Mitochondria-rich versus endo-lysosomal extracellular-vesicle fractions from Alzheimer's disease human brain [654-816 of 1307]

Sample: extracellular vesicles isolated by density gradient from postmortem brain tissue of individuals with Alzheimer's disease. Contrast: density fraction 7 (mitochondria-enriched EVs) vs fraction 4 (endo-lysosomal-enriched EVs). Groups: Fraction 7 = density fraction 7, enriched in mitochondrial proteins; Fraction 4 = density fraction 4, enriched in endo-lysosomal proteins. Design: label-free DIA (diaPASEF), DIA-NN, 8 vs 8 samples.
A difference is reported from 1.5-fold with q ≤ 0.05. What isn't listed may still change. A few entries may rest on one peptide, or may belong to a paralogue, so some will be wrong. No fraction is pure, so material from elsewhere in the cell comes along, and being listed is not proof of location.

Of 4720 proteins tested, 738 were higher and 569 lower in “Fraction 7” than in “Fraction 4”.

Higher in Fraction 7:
{"gene_name": "NIPSNAP3B", "protein": "Protein NipSnap homolog 3B", "fold_change": "3×", "same_direction_in": "8/8"}
{"gene_name": "TMEM109", "protein": "Voltage-gated monoatomic cation channel TMEM109", "fold_change": "3×", "same_direction_in": "8/8"}
{"gene_name": "DIABLO", "protein": "Diablo IAP-binding mitochondrial protein", "fold_change": "3×", "same_direction_in": "5/5"}
{"gene_name": "COQ7", "protein": "NADPH-dependent 3-demethoxyubiquinone 3-hydroxylase, mitochondrial", "fold_change": "3×", "same_direction_in": "5/5"}
{"gene_name": "PEX11B", "protein": "Peroxisomal membrane protein 11B", "fold_change": "3×", "same_direction_in": "8/8"}
{"gene_name": "PGAM5", "protein": "Serine/threonine-protein phosphatase PGAM5, mitochondrial", "fold_change": "3×", "same_direction_in": "7/7"}
{"gene_name": "COX6B1", "protein": "Cytochrome c oxidase subunit 6B1", "fold_change": "3×", "same_direction_in": "8/8"}
{"gene_name": "HCCS", "protein": "Holocytochrome c-type synthase", "fold_change": "3×", "same_direction_in": "5/5"}
{"gene_name": "AGRN", "protein": "Agrin", "fold_change": "2.9×", "same_direction_in": "3/3"}
{"gene_name": "MICU3", "protein": "Calcium uptake protein 3, mitochondrial", "fold_change": "2.9×", "same_direction_in": "3/3"}
{"gene_name": "THNSL1", "protein": "Threonine synthase-like 1", "fold_change": "2.9×", "same_direction_in": "4/4"}
{"gene_name": "HSDL2", "protein": "Hydroxysteroid dehydrogenase-like protein 2", "fold_change": "2.9×", "same_direction_in": "6/7"}
{"gene_name": "ANXA11", "protein": "Annexin A11", "fold_change": "2.9×", "same_direction_in": "8/8"}
{"gene_name": "RTN4IP1", "protein": "NAD(P)H oxidoreductase RTN4IP1, mitochondrial", "fold_change": "2.9×", "same_direction_in": "4/4"}
{"gene_name": "CPT1A", "protein": "Carnitine O-palmitoyltransferase 1, liver isoform", "fold_change": "2.9×", "same_direction_in": "8/8"}
{"gene_name": "EIF1AX", "protein": "Eukaryotic translation initiation factor 1A, X-chromosomal", "fold_change": "2.9×", "same_direction_in": "5/6"}
{"gene_name": "RGR", "protein": "RPE-retinal G protein-coupled receptor", "fold_change": "2.9×", "same_direction_in": "4/4"}
{"gene_name": "CNIH4", "protein": "Protein cornichon homolog 4", "fold_change": "2.9×", "same_direction_in": "8/8"}
{"gene_name": "H4C1", "protein": "Histone H4", "fold_change": "2.9×", "same_direction_in": "8/8"}
{"gene_name": "ECH1", "protein": "Delta(3,5)-Delta(2,4)-dienoyl-CoA isomerase, mitochondrial", "fold_change": "2.9×", "same_direction_in": "7/7"}
{"gene_name": "GDAP1", "protein": "Ganglioside-induced differentiation-associated protein 1", "fold_change": "2.9×", "same_direction_in": "8/8"}
{"gene_name": "EMC6", "protein": "ER membrane protein complex subunit 6", "fold_change": "2.9×", "same_direction_in": "7/7"}
{"gene_name": "MMUT", "protein": "Methylmalonyl-CoA mutase, mitochondrial", "fold_change": "2.8×", "same_direction_in": "6/6"}
{"gene_name": "DLST", "protein": "Dihydrolipoyllysine-residue succinyltransferase component of 2-oxoglutarate dehydrogenase complex, mitochondrial", "fold_change": "2.8×", "same_direction_in": "8/8"}
{"gene_name": "AMACR", "protein": "Alpha-methylacyl-CoA racemase", "fold_change": "2.8×", "same_direction_in": "3/3"}
{"gene_name": "MTARC1/MTARC2", "protein": "Mitochondrial amidoxime-reducing component 1", "fold_change": "2.8×", "same_direction_in": "5/5"}
{"gene_name": "DBT", "protein": "Lipoamide acyltransferase component of branched-chain alpha-keto acid dehydrogenase complex, mitochondrial", "fold_change": "2.8×", "same_direction_in": "5/5"}
{"gene_name": "ECI2", "protein": "Enoyl-CoA delta isomerase 2", "fold_change": "2.8×", "same_direction_in": "7/8"}
{"gene_name": "SSR1", "protein": "Translocon-associated protein subunit alpha", "fold_change": "2.8×", "same_direction_in": "3/3"}
{"gene_name": "ARMC6", "protein": "Armadillo repeat-containing protein 6", "fold_change": "2.7×", "same_direction_in": "3/3"}
{"gene_name": "SOD2", "protein": "Superoxide dismutase [Mn], mitochondrial", "fold_change": "2.7×", "same_direction_in": "8/8"}
{"gene_name": "RHCE", "protein": "Blood group Rh(CE) polypeptide", "fold_change": "2.7×", "same_direction_in": "6/6"}
{"gene_name": "C1QTNF5", "protein": "Complement C1q tumor necrosis factor-related protein 5", "fold_change": "2.7×", "same_direction_in": "5/6"}
{"gene_name": "TLCD4", "protein": "TLC domain-containing protein 4", "fold_change": "2.7×", "same_direction_in": "6/6"}
{"gene_name": "HACD2", "protein": "Very-long-chain (3R)-3-hydroxyacyl-CoA dehydratase 2", "fold_change": "2.7×", "same_direction_in": "8/8"}
{"gene_name": "ACOT9", "protein": "Acyl-coenzyme A thioesterase 9, mitochondrial", "fold_change": "2.7×", "same_direction_in": "8/8"}
{"gene_name": "LMF2", "protein": "Lipase maturation factor 2", "fold_change": "2.6×", "same_direction_in": "8/8"}
{"gene_name": "ACAD8", "protein": "Isobutyryl-CoA dehydrogenase, mitochondrial", "fold_change": "2.6×", "same_direction_in": "8/8"}
{"gene_name": "SLC35B1", "protein": "Solute carrier family 35 member B1", "fold_change": "2.6×", "same_direction_in": "6/6"}
{"gene_name": "EMC2", "protein": "ER membrane protein complex subunit 2", "fold_change": "2.6×", "same_direction_in": "8/8"}
{"gene_name": "ISOC2", "protein": "Isochorismatase domain-containing protein 2", "fold_change": "2.6×", "same_direction_in": "6/8"}
{"gene_name": "ABHD10", "protein": "Palmitoyl-protein thioesterase ABHD10, mitochondrial", "fold_change": "2.6×", "same_direction_in": "8/8"}
{"gene_name": "DEFA1/DEFA3", "protein": "Neutrophil defensin 1", "fold_change": "2.6×", "same_direction_in": "6/6"}
{"gene_name": "GRAMD2B", "protein": "GRAM domain-containing protein 2B", "fold_change": "2.6×", "same_direction_in": "4/4"}
{"gene_name": "PCCB", "protein": "Propionyl-CoA carboxylase beta chain, mitochondrial", "fold_change": "2.6×", "same_direction_in": "8/8"}
{"gene_name": "LEMD2", "protein": "LEM domain-containing protein 2", "fold_change": "2.6×", "same_direction_in": "7/7"}
{"gene_name": "UQCC2", "protein": "Ubiquinol-cytochrome c reductase complex assembly factor 2", "fold_change": "2.6×", "same_direction_in": "7/8"}
{"gene_name": "SLC25A13", "protein": "Electrogenic aspartate/glutamate antiporter SLC25A13, mitochondrial", "fold_change": "2.6×", "same_direction_in": "7/7"}
{"gene_name": "EMC3", "protein": "ER membrane protein complex subunit 3", "fold_change": "2.6×", "same_direction_in": "6/6"}
{"gene_name": "ALDH2", "protein": "Aldehyde dehydrogenase, mitochondrial", "fold_change": "2.6×", "same_direction_in": "8/8"}
{"gene_name": "MAIP1", "protein": "m-AAA protease-interacting protein 1, mitochondrial", "fold_change": "2.6×", "same_direction_in": "6/7"}
{"gene_name": "GRIA1/GRIA2/GRIA3", "protein": "Glutamate receptor 1", "fold_change": "2.6×", "same_direction_in": "7/8"}
{"gene_name": "ALDH6A1", "protein": "Methylmalonate-semialdehyde/malonate-semialdehyde dehydrogenase [acylating], mitochondrial", "fold_change": "2.6×", "same_direction_in": "7/7"}
{"gene_name": "ACAT1", "protein": "Acetyl-CoA acetyltransferase, mitochondrial", "fold_change": "2.6×", "same_direction_in": "7/8"}
{"gene_name": "ERLIN2", "protein": "Erlin-2", "fold_change": "2.6×", "same_direction_in": "8/8"}
{"gene_name": "ACADVL", "protein": "Very long-chain specific acyl-CoA dehydrogenase, mitochondrial", "fold_change": "2.6×", "same_direction_in": "8/8"}
{"gene_name": "PBXIP1", "protein": "Pre-B-cell leukemia transcription factor-interacting protein 1", "fold_change": "2.6×", "same_direction_in": "8/8"}
{"gene_name": "PIPOX", "protein": "Peroxisomal sarcosine oxidase", "fold_change": "2.6×", "same_direction_in": "7/8"}
{"gene_name": "CTNNA3", "protein": "Catenin alpha-3", "fold_change": "2.6×", "same_direction_in": "4/4"}
{"gene_name": "DNAJB14", "protein": "DnaJ homolog subfamily B member 14", "fold_change": "2.5×", "same_direction_in": "4/4"}
{"gene_name": "C4BPA", "protein": "C4b-binding protein alpha chain", "fold_change": "2.5×", "same_direction_in": "7/7"}
{"gene_name": "RHBDD2", "protein": "Rhomboid domain-containing protein 2", "fold_change": "2.5×", "same_direction_in": "7/8"}
{"gene_name": "L2HGDH", "protein": "L-2-hydroxyglutarate dehydrogenase, mitochondrial", "fold_change": "2.5×", "same_direction_in": "6/6"}
{"gene_name": "CCDC90B", "protein": "Coiled-coil domain-containing protein 90B, mitochondrial", "fold_change": "2.5×", "same_direction_in": "4/4"}
{"gene_name": "EPHX1", "protein": "Epoxide hydrolase 1", "fold_change": "2.5×", "same_direction_in": "8/8"}
{"gene_name": "CLPTM1L", "protein": "Lipid scramblase CLPTM1L", "fold_change": "2.5×", "same_direction_in": "8/8"}
{"gene_name": "DECR2", "protein": "Peroxisomal 2,4-dienoyl-CoA reductase [(3E)-enoyl-CoA-producing]", "fold_change": "2.5×", "same_direction_in": "8/8"}
{"gene_name": "PTTG1IP", "protein": "Pituitary tumor-transforming gene 1 protein-interacting protein", "fold_change": "2.5×", "same_direction_in": "6/6"}
{"gene_name": "CCDC18", "protein": "Coiled-coil domain-containing protein 18", "fold_change": "2.5×", "same_direction_in": "4/4"}
{"gene_name": "TSPAN3", "protein": "Tetraspanin-3", "fold_change": "2.5×", "same_direction_in": "6/6"}
{"gene_name": "PPIF", "protein": "Peptidyl-prolyl cis-trans isomerase F, mitochondrial", "fold_change": "2.4×", "same_direction_in": "6/7"}
{"gene_name": "EHHADH", "protein": "Peroxisomal bifunctional enzyme", "fold_change": "2.4×", "same_direction_in": "4/4"}
{"gene_name": "CCDC47", "protein": "PAT complex subunit CCDC47", "fold_change": "2.4×", "same_direction_in": "8/8"}
{"gene_name": "SSR4", "protein": "Translocon-associated protein subunit delta", "fold_change": "2.4×", "same_direction_in": "8/8"}
{"gene_name": "PCCA", "protein": "Propionyl-CoA carboxylase alpha chain, mitochondrial", "fold_change": "2.4×", "same_direction_in": "8/8"}
{"gene_name": "SIRT5", "protein": "NAD-dependent protein deacylase sirtuin-5, mitochondrial", "fold_change": "2.4×", "same_direction_in": "8/8"}
{"gene_name": "TOR1AIP2", "protein": "Torsin-1A-interacting protein 2", "fold_change": "2.4×", "same_direction_in": "7/8"}
{"gene_name": "MTDH", "protein": "Protein LYRIC", "fold_change": "2.4×", "same_direction_in": "4/4"}
{"gene_name": "FUNDC1", "protein": "FUN14 domain-containing protein 1", "fold_change": "2.4×", "same_direction_in": "4/5"}
{"gene_name": "IVD", "protein": "Isovaleryl-CoA dehydrogenase, mitochondrial", "fold_change": "2.4×", "same_direction_in": "8/8"}
{"gene_name": "PGAP1", "protein": "GPI inositol-deacylase", "fold_change": "2.4×", "same_direction_in": "8/8"}

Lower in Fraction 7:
{"gene": "CFL2", "name": "Cofilin-2", "fold_change": "1.8×", "same_direction_in": "8/8"}
{"gene": "RAC3/RAC1", "name": "Ras-related C3 botulinum toxin substrate 3", "fold_change": "1.8×", "same_direction_in": "7/8"}
{"gene": "SLC8A2", "name": "Sodium/calcium exchanger 2", "fold_change": "1.8×", "same_direction_in": "8/8"}
{"gene": "TPD52", "name": "Tumor protein D52", "fold_change": "1.8×", "same_direction_in": "7/8"}
{"gene": "VAT1L", "name": "Synaptic vesicle membrane protein VAT-1 homolog-like", "fold_change": "1.8×", "same_direction_in": "8/8"}
{"gene": "TAGLN3", "name": "Transgelin-3", "fold_change": "1.8×", "same_direction_in": "8/8"}
{"gene": "PGLS", "name": "6-phosphogluconolactonase", "fold_change": "1.8×", "same_direction_in": "8/8"}
{"gene": "PLXNA4/PLXNA1", "name": "Plexin-A4", "fold_change": "1.8×", "same_direction_in": "8/8"}
{"gene": "C2CD2", "name": "C2 domain-containing protein 2", "fold_change": "1.8×", "same_direction_in": "5/6"}
{"gene": "IAH1", "name": "Isoamyl acetate-hydrolyzing esterase 1 homolog", "fold_change": "1.8×", "same_direction_in": "8/8"}
{"gene": "DNPH1", "name": "5-hydroxymethyl-dUMP N-hydrolase", "fold_change": "1.8×", "same_direction_in": "7/7"}
{"gene": "MBP", "name": "Myelin basic protein", "fold_change": "1.8×", "same_direction_in": "8/8"}
{"gene": "PSMB1", "name": "Proteasome subunit beta type-1", "fold_change": "1.8×", "same_direction_in": "7/8"}
{"gene": "GPR180", "name": "Integral membrane protein GPR180", "fold_change": "1.8×", "same_direction_in": "6/6"}
{"gene": "ABRAXAS2", "name": "BRISC complex subunit Abraxas 2", "fold_change": "1.8×", "same_direction_in": "7/8"}
{"gene": "RAB3A", "name": "Ras-related protein Rab-3A", "fold_change": "1.8×", "same_direction_in": "8/8"}
{"gene": "CTSB", "name": "Cathepsin B", "fold_change": "1.8×", "same_direction_in": "8/8"}
{"gene": "PLCH2", "name": "1-phosphatidylinositol 4,5-bisphosphate phosphodiesterase eta-2", "fold_change": "1.8×", "same_direction_in": "6/7"}
{"gene": "TUBB3", "name": "Tubulin beta-3 chain", "fold_change": "1.8×", "same_direction_in": "8/8"}
{"gene": "RAB2A/RAB2B", "name": "Ras-related protein Rab-2A", "fold_change": "1.8×", "same_direction_in": "8/8"}
{"gene": "SARS1", "name": "Serine--tRNA ligase, cytoplasmic", "fold_change": "1.8×", "same_direction_in": "8/8"}
{"gene": "UBE2O", "name": "(E3-independent) E2 ubiquitin-conjugating enzyme", "fold_change": "1.8×", "same_direction_in": "8/8"}
{"gene": "STX1B", "name": "Syntaxin-1B", "fold_change": "1.8×", "same_direction_in": "8/8"}
{"gene": "ENPP1", "name": "Ectonucleotide pyrophosphatase/phosphodiesterase family member 1", "fold_change": "1.8×", "same_direction_in": "7/8"}
{"gene": "TIPRL", "name": "TIP41-like protein", "fold_change": "1.8×", "same_direction_in": "8/8"}
{"gene": "CRYM", "name": "Ketimine reductase mu-crystallin", "fold_change": "1.8×", "same_direction_in": "8/8"}
{"gene": "RAP1B/RAP1A", "name": "Ras-related protein Rap-1b", "fold_change": "1.8×", "same_direction_in": "8/8"}
{"gene": "RAB27B", "name": "Ras-related protein Rab-27B", "fold_change": "1.8×", "same_direction_in": "7/8"}
{"gene": "PAK3/PAK2", "name": "Serine/threonine-protein kinase PAK 3", "fold_change": "1.8×", "same_direction_in": "7/8"}
{"gene": "ATP6V1G1", "name": "V-type proton ATPase subunit G 1", "fold_change": "1.8×", "same_direction_in": "6/8"}
{"gene": "LRP1", "name": "Prolow-density lipoprotein receptor-related protein 1", "fold_change": "1.8×", "same_direction_in": "8/8"}
{"gene": "GALNT16", "name": "Polypeptide N-acetylgalactosaminyltransferase 16", "fold_change": "1.8×", "same_direction_in": "8/8"}
{"gene": "SORD", "name": "Sorbitol dehydrogenase", "fold_change": "1.8×", "same_direction_in": "8/8"}
{"gene": "ITGB3", "name": "Integrin beta-3", "fold_change": "1.8×", "same_direction_in": "7/8"}
{"gene": "ENPP5", "name": "Ectonucleotide pyrophosphatase/phosphodiesterase family member 5", "fold_change": "1.8×", "same_direction_in": "7/8"}
{"gene": "COPS6", "name": "COP9 signalosome complex subunit 6", "fold_change": "1.8×", "same_direction_in": "8/8"}
{"gene": "GDA", "name": "Guanine deaminase", "fold_change": "1.8×", "same_direction_in": "8/8"}
{"gene": "EHD3", "name": "EH domain-containing protein 3", "fold_change": "1.8×", "same_direction_in": "8/8"}
{"gene": "NPLOC4", "name": "Nuclear protein localization protein 4 homolog", "fold_change": "1.8×", "same_direction_in": "7/8"}
{"gene": "GLO1", "name": "Lactoylglutathione lyase", "fold_change": "1.8×", "same_direction_in": "8/8"}
{"gene": "UCHL1", "name": "Ubiquitin carboxyl-terminal hydrolase isozyme L1", "fold_change": "1.8×", "same_direction_in": "8/8"}
{"gene": "SLC7A6", "name": "Y+L amino acid transporter 2", "fold_change": "1.8×", "same_direction_in": "6/8"}
{"gene": "ASL", "name": "Argininosuccinate lyase", "fold_change": "1.8×", "same_direction_in": "5/6"}
{"gene": "STXBP5L", "name": "Syntaxin-binding protein 5-like", "fold_change": "1.8×", "same_direction_in": "8/8"}
{"gene": "CTSH", "name": "Pro-cathepsin H", "fold_change": "1.8×", "same_direction_in": "7/7"}
{"gene": "SLC2A13", "name": "Proton myo-inositol cotransporter", "fold_change": "1.8×", "same_direction_in": "6/8"}
{"gene": "PSMB8", "name": "Proteasome subunit beta type-8", "fold_change": "1.8×", "same_direction_in": "7/7"}
{"gene": "PITHD1", "name": "PITH domain-containing protein 1", "fold_change": "1.8×", "same_direction_in": "8/8"}
{"gene": "GNS", "name": "N-acetylglucosamine-6-sulfatase", "fold_change": "1.8×", "same_direction_in": "7/8"}
{"gene": "TPI1", "name": "Triosephosphate isomerase", "fold_change": "1.8×", "same_direction_in": "8/8"}
{"gene": "GMPPB", "name": "Mannose-1-phosphate guanylyltransferase catalytic subunit beta", "fold_change": "1.8×", "same_direction_in": "8/8"}
{"gene": "FAM131B", "name": "Protein FAM131B", "fold_change": "1.8×", "same_direction_in": "7/8"}
{"gene": "TBC1D24", "name": "TBC1 domain family member 24", "fold_change": "1.8×", "same_direction_in": "8/8"}
{"gene": "STX1A", "name": "Syntaxin-1A", "fold_change": "1.8×", "same_direction_in": "8/8"}
{"gene": "SNRPA", "name": "U1 small nuclear ribonucleoprotein A", "fold_change": "1.8×", "same_direction_in": "6/6"}
{"gene": "GPD1", "name": "Glycerol-3-phosphate dehydrogenase [NAD(+)], cytoplasmic", "fold_change": "1.8×", "same_direction_in": "8/8"}
{"gene": "SIAE", "name": "Sialate O-acetylesterase", "fold_change": "1.8×", "same_direction_in": "6/8"}
{"gene": "PRCP", "name": "Lysosomal Pro-X carboxypeptidase", "fold_change": "1.8×", "same_direction_in": "8/8"}
{"gene": "IDH1", "name": "Isocitrate dehydrogenase [NADP] cytoplasmic", "fold_change": "1.8×", "same_direction_in": "7/8"}
{"gene": "SEPTIN3", "name": "Neuronal-specific septin-3", "fold_change": "1.8×", "same_direction_in": "7/8"}
{"gene": "ANXA2", "name": "Annexin A2", "fold_change": "1.8×", "same_direction_in": "8/8"}
{"gene": "AKR1B1", "name": "Aldo-keto reductase family 1 member B1", "fold_change": "1.8×", "same_direction_in": "8/8"}
{"gene": "THOP1", "name": "Thimet oligopeptidase", "fold_change": "1.8×", "same_direction_in": "7/8"}
{"gene": "RAB22A", "name": "Ras-related protein Rab-22A", "fold_change": "1.8×", "same_direction_in": "8/8"}
{"gene": "CPM", "name": "Carboxypeptidase M", "fold_change": "1.8×", "same_direction_in": "7/8"}
{"gene": "DLG3", "name": "Disks large homolog 3", "fold_change": "1.8×", "same_direction_in": "8/8"}
{"gene": "BST2", "name": "Bone marrow stromal antigen 2", "fold_change": "1.8×", "same_direction_in": "6/8"}
{"gene": "HSPA1L", "name": "Heat shock 70 kDa protein 1-like", "fold_change": "1.8×", "same_direction_in": "8/8"}
{"gene": "DNAJC5", "name": "DnaJ homolog subfamily C member 5", "fold_change": "1.8×", "same_direction_in": "8/8"}
{"gene": "SORT1", "name": "Sortilin", "fold_change": "1.8×", "same_direction_in": "8/8"}
{"gene": "KIF1B/KIF1A", "name": "Kinesin-like protein KIF1B", "fold_change": "1.8×", "same_direction_in": "8/8"}
{"gene": "MAP1LC3A", "name": "Microtubule-associated protein 1 light chain 3 alpha", "fold_change": "1.8×", "same_direction_in": "8/8"}
{"gene": "PAFAH1B3", "name": "Platelet-activating factor acetylhydrolase IB subunit alpha1", "fold_change": "1.8×", "same_direction_in": "8/8"}
{"gene": "ATP6V1C1", "name": "V-type proton ATPase subunit C 1", "fold_change": "1.8×", "same_direction_in": "8/8"}
{"gene": "CETN2", "name": "Centrin-2", "fold_change": "1.7×", "same_direction_in": "8/8"}
{"gene": "PGM3", "name": "Phosphoacetylglucosamine mutase", "fold_change": "1.7×", "same_direction_in": "7/8"}
{"gene": "ASRGL1", "name": "Isoaspartyl peptidase/L-asparaginase", "fold_change": "1.7×", "same_direction_in": "5/7"}
{"gene": "CAND1", "name": "Cullin-associated NEDD8-dissociated protein 1", "fold_change": "1.7×", "same_direction_in": "8/8"}
{"gene": "NQO2", "name": "Ribosyldihydronicotinamide dehydrogenase [quinone]", "fold_change": "1.7×", "same_direction_in": "7/7"}
{"gene": "CPLX2", "name": "Complexin-2", "fold_change": "1.7×", "same_direction_in": "7/8"}
{"gene": "ADSS2", "name": "Adenylosuccinate synthetase isozyme 2", "fold_change": "1.7×", "same_direction_in": "6/8"}
{"gene": "HSPA4", "name": "Heat shock 70 kDa protein 4", "fold_change": "1.7×", "same_direction_in": "8/8"}